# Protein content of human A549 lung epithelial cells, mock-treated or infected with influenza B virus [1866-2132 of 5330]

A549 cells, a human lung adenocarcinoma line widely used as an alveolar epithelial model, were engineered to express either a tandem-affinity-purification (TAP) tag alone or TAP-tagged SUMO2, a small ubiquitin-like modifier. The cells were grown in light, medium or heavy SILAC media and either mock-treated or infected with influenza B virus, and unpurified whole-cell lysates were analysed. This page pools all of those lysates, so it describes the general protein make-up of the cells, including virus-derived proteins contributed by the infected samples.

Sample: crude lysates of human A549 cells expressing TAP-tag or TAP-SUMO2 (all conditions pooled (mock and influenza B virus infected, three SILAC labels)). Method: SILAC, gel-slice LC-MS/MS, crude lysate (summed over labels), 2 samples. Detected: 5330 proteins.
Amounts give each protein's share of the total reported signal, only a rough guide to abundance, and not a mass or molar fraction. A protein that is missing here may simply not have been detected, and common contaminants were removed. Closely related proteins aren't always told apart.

| gene | protein name | share (ppm) | detected in |
| --- | --- | --- | --- |
| AKR7A2 | Aflatoxin B1 aldehyde reductase member 2 | 36 | 2/2 |
| NDUFA10 | NADH dehydrogenase [ubiquinone] 1 alpha subcomplex subunit 10, mitochondrial | 36 | 2/2 |
| MRPL3 | Large ribosomal subunit protein uL3m | 36 | 2/2 |
| EXOSC3 | Exosome complex component RRP40 | 36 | 2/2 |
| ERC1 | ELKS/Rab6-interacting/CAST family member 1 | 36 | 2/2 |
| PTPN12 | Tyrosine-protein phosphatase non-receptor type 12 | 36 | 2/2 |
| TRADD | Tumor necrosis factor receptor type 1-associated DEATH domain protein | 36 | 2/2 |
| TRMT6 | tRNA (adenine(58)-N(1))-methyltransferase non-catalytic subunit TRM6 | 36 | 2/2 |
| DHCR7 | 7-dehydrocholesterol reductase | 36 | 2/2 |
| TBC1D9B | TBC1 domain family member 9B | 36 | 2/2 |
| PRKAA1 | 5'-AMP-activated protein kinase catalytic subunit alpha-1 | 36 | 2/2 |
| COMMD3 | COMM domain-containing protein 3 | 36 | 2/2 |
| MAGOH/MAGOHB | Protein mago nashi homolog | 36 | 1/2 |
| MOB1A/MOB1B | MOB kinase activator 1A | 36 | 2/2 |
| BRAT1 | Integrator complex assembly factor BRAT1 | 36 | 2/2 |
| RANBP3 | Ran-binding protein 3 | 36 | 2/2 |
| FAHD2A | Oxaloacetate tautomerase FAHD2A, mitochondrial | 36 | 2/2 |
| LARP4B | La-related protein 4B | 36 | 2/2 |
| ABCC4 | ATP-binding cassette sub-family C member 4 | 36 | 2/2 |
| ABI1 | Abl interactor 1 | 36 | 2/2 |
| CAMK2D | Calcium/calmodulin-dependent protein kinase type II subunit delta | 36 | 2/2 |
| FADD | FAS-associated death domain protein | 36 | 2/2 |
| STRN | Striatin | 35 | 2/2 |
| TRIP6 | Thyroid receptor-interacting protein 6 | 35 | 2/2 |
| HTATSF1 | 17S U2 SnRNP complex component HTATSF1 | 35 | 2/2 |
| ACAA1 | 3-ketoacyl-CoA thiolase, peroxisomal | 35 | 2/2 |
| IGBP1 | Immunoglobulin-binding protein 1 | 35 | 2/2 |
| RRM2 | Ribonucleoside-diphosphate reductase subunit M2 | 35 | 2/2 |
| GTF2F2 | General transcription factor IIF subunit 2 | 35 | 2/2 |
| FN3KRP | Ketosamine-3-kinase | 35 | 2/2 |
| GOLPH3 | Golgi phosphoprotein 3 | 35 | 2/2 |
| ENOPH1 | Enolase-phosphatase E1 | 35 | 2/2 |
| AIP | AH receptor-interacting protein | 35 | 2/2 |
| AKAP13 | A-kinase anchor protein 13 | 35 | 2/2 |
| PRPF31 | U4/U6 small nuclear ribonucleoprotein Prp31 | 35 | 2/2 |
| ARL6IP5 | PRA1 family protein 3 | 35 | 2/2 |
| FKBP10 | Peptidyl-prolyl cis-trans isomerase FKBP10 | 35 | 2/2 |
| MRPL21 | Large ribosomal subunit protein bL21m | 35 | 2/2 |
| PPCS | Phosphopantothenate--cysteine ligase | 35 | 2/2 |
| RAE1 | mRNA export factor RAE1 | 35 | 2/2 |
| SRSF11 | Serine/arginine-rich splicing factor 11 | 35 | 2/2 |
| MTA2 | Metastasis-associated protein MTA2 | 35 | 2/2 |
| ATRX | Transcriptional regulator ATRX | 35 | 2/2 |
| NUP50 | Nuclear pore complex protein Nup50 | 35 | 2/2 |
| RIGI | Antiviral innate immune response receptor RIG-I | 35 | 2/2 |
| AKAP1 | A-kinase anchor protein 1, mitochondrial | 35 | 2/2 |
| MYDGF | Myeloid-derived growth factor | 35 | 2/2 |
| RNF40 | E3 ubiquitin-protein ligase BRE1B | 35 | 2/2 |
| FECH | Ferrochelatase, mitochondrial | 35 | 2/2 |
| PGM3 | Phosphoacetylglucosamine mutase | 35 | 2/2 |
| CCDC168 | Leucine-rich repeat transmembrane protein CCDC168 | 34 | 1/2 |
| PRKRA | Interferon-inducible double-stranded RNA-dependent protein kinase activator A | 34 | 2/2 |
| DUSP23 | Dual specificity protein phosphatase 23 | 34 | 2/2 |
| LXN | Latexin | 34 | 2/2 |
| MAGT1 | Dolichyl-diphosphooligosaccharide--protein glycosyltransferase subunit MAGT1 | 34 | 2/2 |
| TOR1AIP1 | Torsin-1A-interacting protein 1 | 34 | 2/2 |
| LYPLAL1 | Lysophospholipase-like protein 1 | 34 | 2/2 |
| SEPTIN10 | Septin-10 | 34 | 2/2 |
| CCDC6 | Coiled-coil domain-containing protein 6 | 34 | 2/2 |
| NDUFA8 | NADH dehydrogenase [ubiquinone] 1 alpha subcomplex subunit 8 | 34 | 2/2 |
| FLOT1 | Flotillin-1 | 34 | 2/2 |
| POLR2H | DNA-directed RNA polymerases I, II, and III subunit RPABC3 | 34 | 2/2 |
| RFC2 | Replication factor C subunit 2 | 34 | 2/2 |
| STRBP | Spermatid perinuclear RNA-binding protein | 34 | 2/2 |
| RETSAT | All-trans-retinol 13,14-reductase | 34 | 2/2 |
| LAMP1 | Lysosome-associated membrane glycoprotein 1 | 34 | 2/2 |
| RIC8A | Chaperone Ric-8A | 34 | 2/2 |
| CLPB | Mitochondrial disaggregase | 34 | 2/2 |
| RNF20 | E3 ubiquitin-protein ligase BRE1A | 34 | 2/2 |
| TMX2 | Thioredoxin-related transmembrane protein 2 | 34 | 2/2 |
| SRRM1 | Serine/arginine repetitive matrix protein 1 | 34 | 2/2 |
| PRKACA | cAMP-dependent protein kinase catalytic subunit alpha | 34 | 2/2 |
| ANAPC1 | Anaphase-promoting complex subunit 1 | 34 | 2/2 |
| PTCD3 | Small ribosomal subunit protein mS39 | 34 | 2/2 |
| DNAJC10 | DnaJ homolog subfamily C member 10 | 34 | 2/2 |
| FIS1 | Mitochondrial fission 1 protein | 34 | 2/2 |
| TTC27 | Tetratricopeptide repeat protein 27 | 34 | 2/2 |
| CLNS1A | Methylosome subunit pICln | 34 | 2/2 |
| CPLX2 | Complexin-2 | 34 | 2/2 |
| PLXNB2 | Plexin-B2 | 34 | 2/2 |
| SUGP2 | SURP and G-patch domain-containing protein 2 | 34 | 2/2 |
| MAN1B1 | Endoplasmic reticulum mannosyl-oligosaccharide 1,2-alpha-mannosidase | 34 | 2/2 |
| PGM2 | Phosphopentomutase | 34 | 2/2 |
| PHKB | Phosphorylase b kinase regulatory subunit beta | 34 | 2/2 |
| GTF3C4 | General transcription factor 3C polypeptide 4 | 34 | 2/2 |
| RPL7L1 | Ribosomal protein uL30-like | 34 | 2/2 |
| MFF | Mitochondrial fission factor | 34 | 2/2 |
| NDRG3 | Protein NDRG3 | 33 | 2/2 |
| NCLN | BOS complex subunit NCLN | 33 | 2/2 |
| MRPS9 | Small ribosomal subunit protein uS9m | 33 | 2/2 |
| AGFG1 | Arf-GAP domain and FG repeat-containing protein 1 | 33 | 2/2 |
| AUP1 | Lipid droplet-regulating VLDL assembly factor AUP1 | 33 | 2/2 |
| GNPAT | Dihydroxyacetone phosphate acyltransferase | 33 | 2/2 |
| RAB35 | Ras-related protein Rab-35 | 33 | 2/2 |
| RPF2 | Ribosome production factor 2 homolog | 33 | 2/2 |
| DCTN3 | Dynactin subunit 3 | 33 | 2/2 |
| ZNFX1 | NFX1-type zinc finger-containing protein 1 | 33 | 2/2 |
| NLE1 | Notchless protein homolog 1 | 33 | 2/2 |
| PHKA1 | Phosphorylase b kinase regulatory subunit alpha, skeletal muscle isoform | 33 | 2/2 |
| TIMM44 | Mitochondrial import inner membrane translocase subunit TIM44 | 33 | 2/2 |
| ARL8A | ADP-ribosylation factor-like protein 8A | 33 | 2/2 |
| MOV10 | Helicase MOV-10 | 33 | 2/2 |
| WBP11 | WW domain-binding protein 11 | 33 | 2/2 |
| PIN1 | Peptidyl-prolyl cis-trans isomerase NIMA-interacting 1 | 33 | 2/2 |
| IFIT2 | Interferon-induced protein with tetratricopeptide repeats 2 | 33 | 2/2 |
| YTHDC2 | 3'-5' RNA helicase YTHDC2 | 33 | 2/2 |
| PWP2 | Periodic tryptophan protein 2 homolog | 33 | 2/2 |
| CARHSP1 | Calcium-regulated heat-stable protein 1 | 33 | 2/2 |
| TMCO5A | Transmembrane and coiled-coil domain-containing protein 5A | 32 | 1/2 |
| UBE3C | Ubiquitin-protein ligase E3C | 32 | 2/2 |
| PPIH | Peptidyl-prolyl cis-trans isomerase H | 32 | 2/2 |
| NIFK | MKI67 FHA domain-interacting nucleolar phosphoprotein | 32 | 2/2 |
| HGH1 | Protein HGH1 homolog | 32 | 2/2 |
| INTS3 | Integrator complex subunit 3 | 32 | 2/2 |
| RFC3 | Replication factor C subunit 3 | 32 | 2/2 |
| AASDHPPT | L-aminoadipate-semialdehyde dehydrogenase-phosphopantetheinyl transferase | 32 | 2/2 |
| SLC25A22 | Mitochondrial glutamate carrier 1 | 32 | 2/2 |
| DHX37 | Probable ATP-dependent RNA helicase DHX37 | 32 | 2/2 |
| BYSL | Bystin | 32 | 2/2 |
| KIF13B | Kinesin-like protein KIF13B | 32 | 2/2 |
| NOL11 | Nucleolar protein 11 | 32 | 2/2 |
| TOR1AIP2 | Torsin-1A-interacting protein 2 | 32 | 2/2 |
| SIN3A | Paired amphipathic helix protein Sin3a | 32 | 2/2 |
| CMAS | N-acylneuraminate cytidylyltransferase | 32 | 2/2 |
| ERBIN | Erbin | 32 | 2/2 |
| WDR33 | pre-mRNA 3' end processing protein WDR33 | 32 | 2/2 |
| VPS4A | Vacuolar protein sorting-associated protein 4A | 32 | 2/2 |
| ARF5 | ADP-ribosylation factor 5 | 32 | 2/2 |
| THUMPD3 | tRNA (guanine(6)-N(2))-methyltransferase THUMP3 | 32 | 2/2 |
| NR3C1 | Glucocorticoid receptor | 32 | 2/2 |
| DIP2B | Disco-interacting protein 2 homolog B | 32 | 2/2 |
| CDC27 | Cell division cycle protein 27 homolog | 32 | 2/2 |
| UTP4 | U3 small nucleolar RNA-associated protein 4 homolog | 32 | 2/2 |
| TRIO | Triple functional domain protein | 32 | 2/2 |
| PDCD2L | Programmed cell death protein 2-like | 32 | 2/2 |
| RPAP3 | RNA polymerase II-associated protein 3 | 32 | 2/2 |
| DERL1 | Derlin-1 | 32 | 2/2 |
| POLRMT | DNA-directed RNA polymerase, mitochondrial | 32 | 2/2 |
| RBM42 | RNA-binding protein 42 | 32 | 2/2 |
| EXOSC9 | Exosome complex component RRP45 | 32 | 2/2 |
| CSTF1 | Cleavage stimulation factor subunit 1 | 32 | 2/2 |
| UBE2Z | Ubiquitin-conjugating enzyme E2 Z | 32 | 2/2 |
| CDK6 | Cyclin-dependent kinase 6 | 32 | 2/2 |
| MAP1S | Microtubule-associated protein 1S | 32 | 2/2 |
| ATP1B1 | Sodium/potassium-transporting ATPase subunit beta-1 | 32 | 2/2 |
| NOC4L | Nucleolar complex protein 4 homolog | 32 | 2/2 |
| SF3B4 | Splicing factor 3B subunit 4 | 31 | 2/2 |
| IST1 | IST1 homolog | 31 | 2/2 |
| DCUN1D1 | DCN1-like protein 1 | 31 | 2/2 |
| DPYSL3 | Dihydropyrimidinase-related protein 3 | 31 | 2/2 |
| ARL2 | ADP-ribosylation factor-like protein 2 | 31 | 2/2 |
| AACS | Acetoacetyl-CoA synthetase | 31 | 2/2 |
| TTC1 | Tetratricopeptide repeat protein 1 | 31 | 2/2 |
| RELA | Transcription factor p65 | 31 | 2/2 |
| DCAKD | Dephospho-CoA kinase domain-containing protein | 31 | 2/2 |
| MRPL38 | Large ribosomal subunit protein mL38 | 31 | 2/2 |
| PLRG1 | Pleiotropic regulator 1 | 31 | 2/2 |
| GTF3C3 | General transcription factor 3C polypeptide 3 | 31 | 2/2 |
| SEPTIN8 | Septin-8 | 31 | 2/2 |
| ANAPC7 | Anaphase-promoting complex subunit 7 | 31 | 2/2 |
| MRPS18B | Small ribosomal subunit protein mS40 | 31 | 2/2 |
| SPECC1 | Cytospin-B | 31 | 2/2 |
| BTF3L4 | Transcription factor BTF3 homolog 4 | 31 | 2/2 |
| TNS4 | Tensin-4 | 31 | 2/2 |
| NIT1 | Deaminated glutathione amidase | 31 | 2/2 |
| ALDH3B1 | Aldehyde dehydrogenase family 3 member B1 | 31 | 2/2 |
| FNTA | Protein farnesyltransferase/geranylgeranyltransferase type-1 subunit alpha | 31 | 2/2 |
| TSG101 | Tumor susceptibility gene 101 protein | 31 | 2/2 |
| MAZ | Myc-associated zinc finger protein | 31 | 2/2 |
| HTT | Huntingtin | 31 | 2/2 |
| RPLP2 | Large ribosomal subunit protein P2 | 31 | 1/2 |
| SBNO1 | Protein strawberry notch homolog 1 | 31 | 2/2 |
| HMBS | Porphobilinogen deaminase | 31 | 2/2 |
| PIK3C2A | Phosphatidylinositol 4-phosphate 3-kinase C2 domain-containing subunit alpha | 31 | 2/2 |
| NDUFA12 | NADH dehydrogenase [ubiquinone] 1 alpha subcomplex subunit 12 | 31 | 2/2 |
| ARPIN | Arpin | 31 | 2/2 |
| PPP4R1 | Serine/threonine-protein phosphatase 4 regulatory subunit 1 | 31 | 2/2 |
| RABGGTA | Geranylgeranyl transferase type-2 subunit alpha | 31 | 2/2 |
| FANCD2 | Fanconi anemia group D2 protein | 31 | 2/2 |
| CDC73 | Parafibromin | 31 | 2/2 |
| NDUFS8 | NADH dehydrogenase [ubiquinone] iron-sulfur protein 8, mitochondrial | 31 | 2/2 |
| PAWR | PRKC apoptosis WT1 regulator protein | 31 | 2/2 |
| EIF2B5 | Translation initiation factor eIF2B subunit epsilon | 31 | 2/2 |
| PPAT | Amidophosphoribosyltransferase | 31 | 2/2 |
| NHERF2 | Na(+)/H(+) exchange regulatory cofactor NHE-RF2 | 31 | 2/2 |
| RNPS1 | RNA-binding protein with serine-rich domain 1 | 31 | 2/2 |
| MRPL28 | Large ribosomal subunit protein bL28m | 31 | 2/2 |
| C8orf33 | UPF0488 protein C8orf33 | 30 | 2/2 |
| PPP1CC | Serine/threonine-protein phosphatase PP1-gamma catalytic subunit | 30 | 2/2 |
| SCAMP3 | Secretory carrier-associated membrane protein 3 | 30 | 2/2 |
| GLB1 | Beta-galactosidase | 30 | 2/2 |
| IRGQ | Immunity-related GTPase family Q protein | 30 | 2/2 |
| XAB2 | Pre-mRNA-splicing factor SYF1 | 30 | 2/2 |
| COMMD2 | COMM domain-containing protein 2 | 30 | 2/2 |
| ITCH | E3 ubiquitin-protein ligase Itchy homolog | 30 | 2/2 |
| PI4KA | Phosphatidylinositol 4-kinase alpha | 30 | 2/2 |
| PIGT | GPI-anchor transamidase component PIGT | 30 | 2/2 |
| PDCL3 | Phosducin-like protein 3 | 30 | 2/2 |
| CTPS2 | CTP synthase 2 | 30 | 2/2 |
| CTCF | Transcriptional repressor CTCF | 30 | 2/2 |
| OCIAD2 | OCIA domain-containing protein 2 | 30 | 2/2 |
| ZC3H4 | Zinc finger CCCH domain-containing protein 4 | 30 | 2/2 |
| PSMG1 | Proteasome assembly chaperone 1 | 30 | 2/2 |
| MALT1 | Mucosa-associated lymphoid tissue lymphoma translocation protein 1 | 30 | 2/2 |
| RRS1 | Ribosome biogenesis regulatory protein homolog | 30 | 2/2 |
| REXO2 | Oligoribonuclease, mitochondrial | 30 | 2/2 |
| STAMBP | STAM-binding protein | 30 | 2/2 |
| PYCR2 | Pyrroline-5-carboxylate reductase 2 | 30 | 2/2 |
| MRRF | Ribosome-recycling factor, mitochondrial | 30 | 2/2 |
| BUD31 | Protein BUD31 homolog | 30 | 2/2 |
| NDUFB10 | NADH dehydrogenase [ubiquinone] 1 beta subcomplex subunit 10 | 30 | 2/2 |
| VAV2 | Guanine nucleotide exchange factor VAV2 | 30 | 2/2 |
| EGLN1 | Egl nine homolog 1 | 30 | 2/2 |
| PLPBP | Pyridoxal phosphate homeostasis protein | 29 | 2/2 |
| NXN | Nucleoredoxin | 29 | 2/2 |
| GSDME | Gasdermin-E | 29 | 2/2 |
| RBM12B | RNA-binding protein 12B | 29 | 2/2 |
| TUBGCP2 | Gamma-tubulin complex component 2 | 29 | 2/2 |
| COPS5 | COP9 signalosome complex subunit 5 | 29 | 2/2 |
| RBBP9 | Serine hydrolase RBBP9 | 29 | 2/2 |
| DHX38 | Pre-mRNA-splicing factor ATP-dependent RNA helicase PRP16 | 29 | 2/2 |
| NRCAM | Neuronal cell adhesion molecule | 29 | 2/2 |
| NHP2 | H/ACA ribonucleoprotein complex subunit 2 | 29 | 2/2 |
| TMEM109 | Voltage-gated monoatomic cation channel TMEM109 | 29 | 2/2 |
| ASPSCR1 | Tether containing UBX domain for GLUT4 | 29 | 2/2 |
| PEA15 | Astrocytic phosphoprotein PEA-15 | 29 | 2/2 |
| POLDIP3 | Polymerase delta-interacting protein 3 | 29 | 2/2 |
| UFC1 | Ubiquitin-fold modifier-conjugating enzyme 1 | 29 | 2/2 |
| UBA5 | Ubiquitin-like modifier-activating enzyme 5 | 29 | 2/2 |
| SRCAP | Helicase SRCAP | 29 | 2/2 |
| PPM1A | Protein phosphatase 1A | 29 | 2/2 |
| MTHFS | 5-formyltetrahydrofolate cyclo-ligase | 29 | 2/2 |
| BCL2L1 | Bcl-2-like protein 1 | 29 | 2/2 |
| MPHOSPH10 | U3 small nucleolar ribonucleoprotein protein MPP10 | 29 | 2/2 |
| PACS1 | Phosphofurin acidic cluster sorting protein 1 | 29 | 2/2 |
| ADISSP | Adipose-secreted signaling protein | 29 | 2/2 |
| ANKLE2 | Ankyrin repeat and LEM domain-containing protein 2 | 29 | 2/2 |
| ATL2 | Atlastin-2 | 29 | 2/2 |
| CRAT | Carnitine O-acetyltransferase | 29 | 2/2 |
| ATG3 | Ubiquitin-like-conjugating enzyme ATG3 | 29 | 2/2 |
| ISOC1 | Isochorismatase domain-containing protein 1 | 29 | 2/2 |
| DHX8 | ATP-dependent RNA helicase DHX8 | 29 | 2/2 |
| CFAP20 | Cilia- and flagella-associated protein 20 | 29 | 2/2 |
| SMG1 | Serine/threonine-protein kinase SMG1 | 29 | 2/2 |
| OASL | 2'-5'-oligoadenylate synthase-like protein | 29 | 2/2 |
| MBNL1 | Muscleblind-like protein 1 | 29 | 2/2 |
| UBLCP1 | Ubiquitin-like domain-containing CTD phosphatase 1 | 29 | 2/2 |
| USP34 | Ubiquitin carboxyl-terminal hydrolase 34 | 29 | 2/2 |
| EPHB2 | Ephrin type-B receptor 2 | 29 | 2/2 |
| P4HA2 | Prolyl 4-hydroxylase subunit alpha-2 | 29 | 2/2 |
| RABGAP1 | Rab GTPase-activating protein 1 | 29 | 2/2 |
| HMOX2 | Heme oxygenase 2 | 29 | 2/2 |
| AP3M1 | AP-3 complex subunit mu-1 | 29 | 2/2 |
| LAMC1 | Laminin subunit gamma-1 | 29 | 2/2 |
| TSPO | Translocator protein | 29 | 2/2 |
| NRBP1 | Nuclear receptor-binding protein | 29 | 2/2 |
| IFIT5 | Interferon-induced protein with tetratricopeptide repeats 5 | 29 | 2/2 |
| POLE3 | DNA polymerase epsilon subunit 3 | 29 | 2/2 |
| KIFBP | KIF-binding protein | 29 | 2/2 |
| CHD1L | Chromodomain-helicase-DNA-binding protein 1-like | 28 | 2/2 |
| MRPL10 | Large ribosomal subunit protein uL10m | 28 | 2/2 |
| OXSR1 | Serine/threonine-protein kinase OSR1 | 28 | 2/2 |
| NEK9 | Serine/threonine-protein kinase Nek9 | 28 | 2/2 |
| ISOC2 | Isochorismatase domain-containing protein 2 | 28 | 2/2 |
| NTMT1 | N-terminal Xaa-Pro-Lys N-methyltransferase 1 | 28 | 2/2 |
| PPIF | Peptidyl-prolyl cis-trans isomerase F, mitochondrial | 28 | 2/2 |
| OGFR | Opioid growth factor receptor | 28 | 2/2 |